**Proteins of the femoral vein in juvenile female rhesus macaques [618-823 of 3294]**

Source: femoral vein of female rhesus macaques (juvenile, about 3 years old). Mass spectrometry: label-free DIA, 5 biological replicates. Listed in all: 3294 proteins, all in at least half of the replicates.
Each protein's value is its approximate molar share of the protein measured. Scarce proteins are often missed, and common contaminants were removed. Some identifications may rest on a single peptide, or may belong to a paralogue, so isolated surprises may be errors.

| Rank | Gene or accession | Description | Amount (ppm) | Seen in |
| --- | --- | --- | --- | --- |
| 618 | I2CUW4 |  | 30 | 5/5 |
| 619 | CA3 | Carbonic anhydrase | 30 | 5/5 |
| 620 | A0A1D5Q082 |  | 30 | 5/5 |
| 621 | DDX3X | RNA helicase | 30 | 5/5 |
| 622 | A0A1D5QT60 |  | 29 | 5/5 |
| 623 | A0A1D5QS65 |  | 29 | 5/5 |
| 624 | EGK_10759 | Vasodilator-stimulated phosphoprotein | 29 | 5/5 |
| 625 | EGK_15643 | Phosphopentomutase | 29 | 5/5 |
| 626 | G6PD | Glucose-6-phosphate 1-dehydrogenase | 29 | 5/5 |
| 627 | RPL12 | Large ribosomal subunit protein uL11 | 29 | 5/5 |
| 628 | EGK_01892 | Torsin-1A-interacting protein 1 | 29 | 5/5 |
| 629 | PSAP | Prosaposin | 29 | 5/5 |
| 630 | A0A1D5RDJ3 |  | 29 | 5/5 |
| 631 | SEPTIN9 | Septin 9 | 29 | 5/5 |
| 632 | F13A1 | Coagulation factor XIII A chain | 29 | 5/5 |
| 633 | RAB2A | small monomeric GTPase | 29 | 5/5 |
| 634 | SERPINF1 | Serpin family F member 1 | 29 | 5/5 |
| 635 | EGK_10078 | Collagen alpha-3(V) chain | 29 | 5/5 |
| 636 | PDLIM3 | PDZ and LIM domain protein 3 | 29 | 5/5 |
| 637 | UBTD2 | Ubiquitin domain containing 2 | 29 | 5/5 |
| 638 | DDOST | Dolichyl-diphosphooligosaccharide--protein glycosyltransferase 48 kDa subunit | 28 | 5/5 |
| 639 | EGK_21453 | Ig-like domain-containing protein | 28 | 5/5 |
| 640 | LPP | LIM domain containing preferred translocation partner in lipoma | 28 | 5/5 |
| 641 | MB | Myoglobin | 28 | 5/5 |
| 642 | F6PV37 |  | 28 | 5/5 |
| 643 | TCP1 | T-complex protein 1 subunit alpha | 28 | 5/5 |
| 644 | EGK_11564 | Inter-alpha-trypsin inhibitor heavy chain 4 | 28 | 4/5 |
| 645 | A0A1D5Q6N4 |  | 28 | 5/5 |
| 646 | LOC718677 | TGF-beta family profile domain-containing protein | 28 | 5/5 |
| 647 | F6WA43 | Uncharacterized protein | 28 | 5/5 |
| 648 | NDUFS1 | NADH-ubiquinone oxidoreductase 75 kDa subunit, mitochondrial | 28 | 5/5 |
| 649 | A0A1D5R3V0 |  | 27 | 5/5 |
| 650 | SYNPO2 | Synaptopodin-2 isoform b | 27 | 5/5 |
| 651 | ACAT1 | Acetyl-CoA acetyltransferase, mitochondrial | 27 | 5/5 |
| 652 | CCT4 | T-complex protein 1 subunit delta | 27 | 5/5 |
| 653 | EGK_04889 | Nucleolin | 27 | 5/5 |
| 654 | A0A1D5Q585 |  | 27 | 5/5 |
| 655 | ECM1 | Extracellular matrix protein 1 | 27 | 5/5 |
| 656 | ERP29 | Endoplasmic reticulum resident protein 29 | 27 | 5/5 |
| 657 | SUCLG1 | Succinate--CoA ligase [ADP/GDP-forming] subunit alpha, mitochondrial | 27 | 5/5 |
| 658 | MAOB | Amine oxidase | 27 | 5/5 |
| 659 | PGM1 | Phosphoglucomutase 1 | 27 | 5/5 |
| 660 | CARHSP1 | Calcium-regulated heat-stable protein 1 | 27 | 5/5 |
| 661 | F6QN95 |  | 27 | 5/5 |
| 662 | EGK_09812 | Basigin | 26 | 5/5 |
| 663 | HADHA | Trifunctional enzyme subunit alpha, mitochondrial | 26 | 5/5 |
| 664 | PDCD6IP | Programmed cell death 6-interacting protein | 26 | 5/5 |
| 665 | ATP2A2 | Calcium-transporting ATPase | 26 | 5/5 |
| 666 | F7H4H9 |  | 26 | 5/5 |
| 667 | FBLL1 | Fibrillarin like 1 | 26 | 5/5 |
| 668 | F6TS83 |  | 26 | 5/5 |
| 669 | NUTF2 | Nuclear transport factor 2 | 26 | 5/5 |
| 670 | USP14 | Ubiquitin carboxyl-terminal hydrolase | 26 | 5/5 |
| 671 | F7EU16 |  | 26 | 5/5 |
| 672 | DYNLRB1 | Dynein light chain roadblock | 26 | 5/5 |
| 673 | F7FEL4 |  | 25 | 5/5 |
| 674 | EMILIN1 | EMILIN-1 | 25 | 5/5 |
| 675 | SDHB | Succinate dehydrogenase [ubiquinone] iron-sulfur subunit, mitochondrial | 25 | 5/5 |
| 676 | NUP133 | Nucleoporin 133 | 25 | 5/5 |
| 677 | F7EFW1 | Ectonucleoside triphosphate diphosphohydrolase 1 | 25 | 5/5 |
| 678 | F6TVL9 |  | 25 | 5/5 |
| 679 | ADH5 | S-(hydroxymethyl)glutathione dehydrogenase | 25 | 5/5 |
| 680 | SRPX | Sushi repeat containing protein X-linked | 25 | 5/5 |
| 681 | F6TLV2 |  | 25 | 5/5 |
| 682 | SDHA | Succinate dehydrogenase [ubiquinone] flavoprotein subunit, mitochondrial | 25 | 5/5 |
| 683 | EGK_04781 | Tensin-1 | 25 | 5/5 |
| 684 | GNL1 | Guanine nucleotide-binding protein-like 1 | 25 | 5/5 |
| 685 | TIMM9 | Mitochondrial import inner membrane translocase subunit | 25 | 5/5 |
| 686 | SMC5 | Structural maintenance of chromosomes protein 5 | 25 | 5/5 |
| 687 | P2RX1 | P2X purinoceptor | 25 | 5/5 |
| 688 | A0A1D5R1M9 | S-phase kinase-associated protein 1 | 25 | 5/5 |
| 689 | AK2 | Adenylate kinase 2, mitochondrial | 25 | 5/5 |
| 690 | A0A0H4LJN0 | Immunglobulin light chain variable region | 24 | 5/5 |
| 691 | A0A1D5QXF3 |  | 24 | 5/5 |
| 692 | COX6C | Cytochrome c oxidase subunit 6C | 24 | 5/5 |
| 693 | F7AEW6 |  | 24 | 5/5 |
| 694 | SNCA | Alpha-synuclein | 24 | 5/5 |
| 695 | EGK_08613 | Carbonic anhydrase | 24 | 5/5 |
| 696 | A0A1D5QMG6 | Ig-like domain-containing protein | 24 | 5/5 |
| 697 | GNG12 | Guanine nucleotide-binding protein subunit gamma | 24 | 5/5 |
| 698 | A0A1D5QC08 |  | 24 | 5/5 |
| 699 | NUP205 | Nucleoporin 205 | 24 | 5/5 |
| 700 | GLO1 | Lactoylglutathione lyase | 24 | 5/5 |
| 701 | PSMA4 | Proteasome subunit alpha type | 24 | 5/5 |
| 702 | F6S1S2 | Ig-like domain-containing protein | 24 | 5/5 |
| 703 | A0A1D5R3Z1 |  | 24 | 5/5 |
| 704 | A0A1D5Q3M8 |  | 24 | 5/5 |
| 705 | SELP | L-selectin | 24 | 5/5 |
| 706 | A0A1D5RCH0 |  | 24 | 5/5 |
| 707 | CAPN2 | Calpain-2 catalytic subunit | 24 | 5/5 |
| 708 | A0A0B4J1D0 |  | 24 | 5/5 |
| 709 | Q9GLR2 | Demidefensin-3 | 24 | 3/5 |
| 710 | PARVB | Parvin beta | 24 | 5/5 |
| 711 | F6W4A3 |  | 24 | 4/5 |
| 712 | GNAQ | Guanine nucleotide-binding protein subunit alpha | 24 | 5/5 |
| 713 | ST13 | ST13 Hsp70 interacting protein | 24 | 5/5 |
| 714 | LMNB2 | Lamin-B2 | 24 | 5/5 |
| 715 | F6VS17 |  | 24 | 5/5 |
| 716 | RPS8 | 40S ribosomal protein S8 | 24 | 5/5 |
| 717 | EGK_17229 | Calnexin | 24 | 5/5 |
| 718 | KRAS | small monomeric GTPase | 24 | 5/5 |
| 719 | F7FM98 |  | 23 | 5/5 |
| 720 | ETFA | Electron transfer flavoprotein subunit alpha | 23 | 5/5 |
| 721 | F7BKH1 |  | 23 | 5/5 |
| 722 | APOB | Apolipoprotein B-100 | 23 | 5/5 |
| 723 | F7HUG3 |  | 23 | 5/5 |
| 724 | PTGES3 | Prostaglandin E synthase 3 | 23 | 5/5 |
| 725 | F6W1J6 |  | 23 | 5/5 |
| 726 | NAE1 | NEDD8-activating enzyme E1 regulatory subunit | 23 | 5/5 |
| 727 | SSPN | Sarcospan | 23 | 5/5 |
| 728 | TMEM198 | Transmembrane protein 198 | 23 | 5/5 |
| 729 | CD47 | Leukocyte surface antigen CD47 | 23 | 5/5 |
| 730 | A0A1D5R901 |  | 23 | 5/5 |
| 731 | ACTR2 | Actin-related protein 2 | 23 | 5/5 |
| 732 | A0A1D5QWN7 |  | 23 | 5/5 |
| 733 | TAGLN3 | Transgelin | 23 | 5/5 |
| 734 | PPIB | Peptidyl-prolyl cis-trans isomerase | 23 | 5/5 |
| 735 | PPIF | Peptidyl-prolyl cis-trans isomerase | 23 | 3/5 |
| 736 | F6WHL1 |  | 23 | 5/5 |
| 737 | F7G702 |  | 23 | 5/5 |
| 738 | A0A1D5Q5N4 |  | 23 | 5/5 |
| 739 | ACTR1A | Actin related protein 1A | 23 | 5/5 |
| 740 | CAST | Calpastatin | 23 | 5/5 |
| 741 | PGLYRP2 | Peptidoglycan recognition protein 2 | 23 | 5/5 |
| 742 | A0A0H4LFQ9 | Immunglobulin light chain variable region | 23 | 5/5 |
| 743 | A0A1D5Q4K0 |  | 23 | 5/5 |
| 744 | USP5 | Ubiquitin carboxyl-terminal hydrolase | 23 | 5/5 |
| 745 | PLP2 | Proteolipid protein 2 | 22 | 5/5 |
| 746 | AKR1A1 | Aldo-keto reductase family 1 member A1 | 22 | 5/5 |
| 747 | LOC100430319 | PZP alpha-2-macroglobulin like | 22 | 5/5 |
| 748 | SNX3 | Sorting nexin-3 | 22 | 5/5 |
| 749 | EPB41 | Protein 4.1 | 22 | 5/5 |
| 750 | SORBS3 | Vinexin | 22 | 5/5 |
| 751 | A0A1D5R940 | Ig-like domain-containing protein | 22 | 5/5 |
| 752 | A0A1D5R456 |  | 22 | 5/5 |
| 753 | GALM | Aldose 1-epimerase | 22 | 5/5 |
| 754 | EGK_14119 | Filamin-C | 22 | 5/5 |
| 755 | A0A1D5QVT4 |  | 22 | 5/5 |
| 756 | RAB33B | small monomeric GTPase | 22 | 5/5 |
| 757 | TPT1 | Translationally-controlled tumor protein | 22 | 5/5 |
| 758 | PODN | Podocan | 22 | 5/5 |
| 759 | A0A1D5Q2R6 | Purine rich element binding protein A | 22 | 5/5 |
| 760 | CAND1 | Cullin associated and neddylation dissociated 1 | 22 | 5/5 |
| 761 | DBI | Acyl-CoA-binding protein | 22 | 5/5 |
| 762 | EGK_14778 | Small ribosomal subunit protein uS13 | 22 | 5/5 |
| 763 | RPL14 | Large ribosomal subunit protein eL14 | 22 | 5/5 |
| 764 | A0A1D5QQL7 |  | 22 | 5/5 |
| 765 | A0A1D5QGS0 |  | 22 | 5/5 |
| 766 | DECR1 | 2,4-dienoyl-CoA reductase [(3E)-enoyl-CoA-producing], mitochondrial | 22 | 5/5 |
| 767 | ARHGDIB | Rho GDP dissociation inhibitor beta | 22 | 5/5 |
| 768 | NPEPPS | Aminopeptidase | 22 | 5/5 |
| 769 | APEH | Acylamino-acid-releasing enzyme | 22 | 5/5 |
| 770 | A0A1D5RK31 |  | 22 | 5/5 |
| 771 | DCTN2 | Dynactin subunit 2 | 22 | 5/5 |
| 772 | CLTA | Clathrin light chain | 21 | 5/5 |
| 773 | MPO | Myeloperoxidase | 21 | 4/5 |
| 774 | A0A1D5RL54 |  | 21 | 5/5 |
| 775 | OAT | Ornithine aminotransferase | 21 | 5/5 |
| 776 | RPL13 | 60S ribosomal protein L13 | 21 | 5/5 |
| 777 | A0A1D5RDD4 |  | 21 | 4/5 |
| 778 | PAWR | Pro-apoptotic WT1 regulator | 21 | 5/5 |
| 779 | ARMCX1 | Armadillo repeat containing X-linked 1 | 21 | 3/5 |
| 780 | A0A1D5Q4S6 |  | 21 | 5/5 |
| 781 | NAPA | Alpha-soluble NSF attachment protein | 21 | 5/5 |
| 782 | DYNLL2 | Dynein light chain | 21 | 5/5 |
| 783 | H1-5 | H1.5 linker histone, cluster member | 21 | 5/5 |
| 784 | HP1BP3 | Heterochromatin protein 1-binding protein 3 | 21 | 5/5 |
| 785 | RPL29 | 60S ribosomal protein L29 | 21 | 5/5 |
| 786 | CTTN | Src substrate cortactin | 21 | 5/5 |
| 787 | DDX17 | RNA helicase | 21 | 5/5 |
| 788 | UQCRQ | Cytochrome b-c1 complex subunit 8 | 21 | 5/5 |
| 789 | EGK_06286 | Protein FAM180B | 20 | 5/5 |
| 790 | A0A1D5QJG8 |  | 20 | 5/5 |
| 791 | EGK_19911 | Retinol-binding protein 4 | 20 | 5/5 |
| 792 | F7GNS6 |  | 20 | 5/5 |
| 793 | APOA1BP | NAD(P)H-hydrate epimerase | 20 | 5/5 |
| 794 | VILL | Villin like | 20 | 5/5 |
| 795 | PPP1R14A | Protein phosphatase 1 regulatory subunit 14 | 20 | 5/5 |
| 796 | F7EGP4 |  | 20 | 5/5 |
| 797 | F7DV12 |  | 20 | 5/5 |
| 798 | PRDX4 | thioredoxin-dependent peroxiredoxin | 20 | 5/5 |
| 799 | PGLS | 6-phosphogluconolactonase | 20 | 5/5 |
| 800 | GCN1 | 60S acidic ribosomal protein P0 | 20 | 5/5 |
| 801 | A0A0H4LDQ5 | Immunglobulin light chain variable region | 20 | 4/5 |
| 802 | EGK_07457 | UV excision repair protein RAD23 | 20 | 5/5 |
| 803 | CCT7 | T-complex protein 1 subunit eta | 20 | 5/5 |
| 804 | HSPA4 | Heat shock 70 kDa protein 4 | 20 | 5/5 |
| 805 | F6S4I0 |  | 20 | 5/5 |
| 806 | H9H423 |  | 20 | 5/5 |
| 807 | CDA | Cytidine deaminase | 20 | 5/5 |
| 808 | EGK_13111 | Adenine phosphoribosyltransferase | 20 | 5/5 |
| 809 | LGALS3 | Galectin | 20 | 5/5 |
| 810 | RAB6A | small monomeric GTPase | 19 | 5/5 |
| 811 | EGK_13264 | Carbonyl reductase (NADPH) | 19 | 5/5 |
| 812 | PRAF2 | PRA1 family protein | 19 | 5/5 |
| 813 | RAP1A | small monomeric GTPase | 19 | 5/5 |
| 814 | NDUFA2 | NADH dehydrogenase [ubiquinone] 1 alpha subcomplex subunit 2 | 19 | 5/5 |
| 815 | ATP5E | ATP synthase F1 subunit epsilon | 19 | 5/5 |
| 816 | EGK_14307 | Protein disulfide-isomerase | 19 | 5/5 |
| 817 | MTHFD1 | C-1-tetrahydrofolate synthase, cytoplasmic | 19 | 5/5 |
| 818 | EGK_02840 | Ig-like domain-containing protein | 19 | 5/5 |
| 819 | CD44 | CD44 antigen | 19 | 5/5 |
| 820 | F6Y7M3 |  | 19 | 5/5 |
| 821 | CLIC4 | Chloride intracellular channel protein | 19 | 5/5 |
| 822 | FKBP1A | peptidylprolyl isomerase | 19 | 5/5 |
| 823 | ME1 | Malic enzyme | 19 | 5/5 |